## Solanum lycopersicum P17786 Elongation factor 1-alpha

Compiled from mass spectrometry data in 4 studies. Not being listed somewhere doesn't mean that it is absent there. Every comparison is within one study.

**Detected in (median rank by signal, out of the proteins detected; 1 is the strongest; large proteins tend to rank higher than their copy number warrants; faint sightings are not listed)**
stamen: rank 17 of 2100 (1 study)
leaf: rank 48 of 2100 (1 study)

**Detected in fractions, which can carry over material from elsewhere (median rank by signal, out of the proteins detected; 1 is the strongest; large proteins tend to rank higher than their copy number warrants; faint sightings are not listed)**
phloem exudate: rank 27 of 1900 (1 study)
xylem sap: rank 190 of 810 (1 study)